**Polar metabolites in the hypothalamus of insulin-treated diabetic rats kept at baseline glucose (positive-ion LC-MS)**

The hypothalamus helps sense blood glucose and drives the counter-regulatory response to hypoglycemia. These male Wistar rats were diabetic and treated with insulin. They received repeated insulin injections with a glucose infusion that kept blood glucose at baseline, which makes them the control for rats exposed to recurrent hypoglycemia. The whole hypothalamus was dissected after euthanasia and frozen.

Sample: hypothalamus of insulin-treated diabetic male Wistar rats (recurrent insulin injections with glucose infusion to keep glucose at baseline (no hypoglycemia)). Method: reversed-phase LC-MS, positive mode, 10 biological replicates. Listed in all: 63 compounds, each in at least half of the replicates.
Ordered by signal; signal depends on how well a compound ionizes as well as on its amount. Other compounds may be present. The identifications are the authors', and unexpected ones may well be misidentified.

{"rank": 1, "compound": "Creatine"}
{"rank": 2, "compound": "Hypoxanthine"}
{"rank": 3, "compound": "Leucine"}
{"rank": 4, "compound": "N-Acetylaspartic acid"}
{"rank": 5, "compound": "Glutamine"}
{"rank": 6, "compound": "Nicotinamide"}
{"rank": 7, "compound": "Phosphocholine"}
{"rank": 8, "compound": "Phenylalanine"}
{"rank": 9, "compound": "Isoleucine"}
{"rank": 10, "compound": "Valine or 5-Aminopentanoic acid or Norvaline"}
{"rank": 11, "compound": "Proline"}
{"rank": 12, "compound": "Aspartic acid"}
{"rank": 13, "compound": "Carnitine"}
{"rank": 14, "compound": "Methionine"}
{"rank": 15, "compound": "Pyroglutamic acid"}
{"rank": 16, "compound": "Tyrosine"}
{"rank": 17, "compound": "Threonine or Homoserine"}
{"rank": 18, "compound": "Betaine"}
{"rank": 19, "compound": "Alanine or Sarcosine"}
{"rank": 20, "compound": "Uracil"}
{"rank": 21, "compound": "Tryptophan"}
{"rank": 22, "compound": "Deoxycarnitine"}
{"rank": 23, "compound": "Taurine"}
{"rank": 24, "compound": "Adenine"}
{"rank": 25, "compound": "Cysteine"}
{"rank": 26, "compound": "4-Guanidinobutanoic acid"}
{"rank": 27, "compound": "Cytidine"}
{"rank": 28, "compound": "Citric acid"}
{"rank": 29, "compound": "D-Malic acid"}
{"rank": 30, "compound": "Pantothenic acid"}
{"rank": 31, "compound": "N-Acetylneuraminic acid"}
{"rank": 32, "compound": "Uridine"}
{"rank": 33, "compound": "Citrulline"}
{"rank": 34, "compound": "Anserine"}
{"rank": 35, "compound": "Pyridoxal"}
{"rank": 36, "compound": "Dihydrouracil"}
{"rank": 37, "compound": "LPE 18:1"}
{"rank": 38, "compound": "N-Acetylarginine"}
{"rank": 39, "compound": "Pipecolic acid"}
{"rank": 40, "compound": "LPC 16:0"}
{"rank": 41, "compound": "Cysteinylglycine"}
{"rank": 42, "compound": "N-Acetylalanine"}
{"rank": 43, "compound": "Isocitric acid"}
{"rank": 44, "compound": "CMP"}
{"rank": 45, "compound": "N-Acetylglutamic acid"}
{"rank": 46, "compound": "N-alpha-Acetyllysine"}
{"rank": 47, "compound": "Uric acid"}
{"rank": 48, "compound": "5-Aminolevulinic acid"}
{"rank": 49, "compound": "GMP"}
{"rank": 50, "compound": "3-Ureidopropionic acid"}
{"rank": 51, "compound": "AMP"}
{"rank": 52, "compound": "Pentose"}
{"rank": 53, "compound": "Deoxycytidine"}
{"rank": 54, "compound": "3-Hydroxy-3-methylglutaric acid"}
{"rank": 55, "compound": "Cytosine"}
{"rank": 56, "compound": "S-Adenosylhomocysteine"}
{"rank": 57, "compound": "Phosphoserine"}
{"rank": 58, "compound": "Ethylmalonic acid"}
{"rank": 59, "compound": "LPC 18:0"}
{"rank": 60, "compound": "Pyridoxal 5'-phosphate"}
{"rank": 61, "compound": "Thymine"}
{"rank": 62, "compound": "LPC 16:1"}
{"rank": 63, "compound": "Adenosine"}

The most prominent signals are creatine, hypoxanthine, N-acetylaspartate, glutamine, phosphocholine and free amino acids such as leucine, phenylalanine and proline. This small region is dissected by hand, so its borders may vary somewhat from animal to animal.